**Bos taurus SAA3, Serum amyloid A-3 protein [Q8SQ28]**

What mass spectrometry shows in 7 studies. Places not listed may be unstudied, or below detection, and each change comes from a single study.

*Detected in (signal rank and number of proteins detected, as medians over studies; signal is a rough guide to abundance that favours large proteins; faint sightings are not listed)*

* milk (Bos mutus with Bos taurus) — rank 140 of 410 (1 study)
* kefir (microbial community with Bos taurus) — rank 140 of 390 (1 study)
* milk somatic cells — rank 300 of 1500 (1 study)
* milk — rank 160 of 410 (2 studies, 100 to 220)
* Brie cheese (microbial community with Bos taurus) — rank 390 of 1400 (1 study)

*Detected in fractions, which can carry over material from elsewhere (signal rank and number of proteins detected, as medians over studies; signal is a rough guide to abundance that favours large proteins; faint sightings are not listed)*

* milk, extracellular vesicles — rank 120 of 500 (1 study)
* uterine fluid, extracellular vesicles — rank 330 of 2100 (1 study)
* oviduct, decellularized extracellular matrix — rank 670 of 2500 (1 study)

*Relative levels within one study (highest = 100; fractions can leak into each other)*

* oviduct decellularized extracellular matrix 100

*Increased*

* TNFα/IL-6/sIL-6R cytokines vs untreated — culture medium of knee articular cartilage explants from 1-2-week-old calves — 100× (n=3)
* injury plus cytokines vs untreated — culture medium of knee articular cartilage explants from 1-2-week-old calves — 140× (n=3)
* dexamethasone vs untreated — culture medium of knee articular cartilage explants from 1-2-week-old calves — 2.6× (n=3)
* dexamethasone vs none, both after mechanical injury — culture medium of knee articular cartilage explants from 1-2-week-old calves — 2.9× (n=3)